PA2328, ABC transporter substrate-binding protein in Pseudomonas aeruginosa

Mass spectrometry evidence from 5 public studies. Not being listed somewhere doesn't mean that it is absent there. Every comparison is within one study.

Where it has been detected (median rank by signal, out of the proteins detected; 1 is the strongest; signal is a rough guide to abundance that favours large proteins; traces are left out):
cultured cells; #1400 of 3800 (5 studies, 1400 to 1900)

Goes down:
oxaborole-resistant mutant 5 vs wild type — Pseudomonas aeruginosa cultured in LB medium to early stationary phase — 2× (n=4)
oxaborole-resistant mutant 7 vs wild type — Pseudomonas aeruginosa cultured in LB medium to early stationary phase — 2× (n=4)
oxaborole-resistant mutant 10 vs wild type — Pseudomonas aeruginosa cultured in LB medium to early stationary phase — 2.7× (n=4)
oxaborole-resistant mutant 11 vs wild type — Pseudomonas aeruginosa cultured in LB medium to early stationary phase — 2.3× (n=4)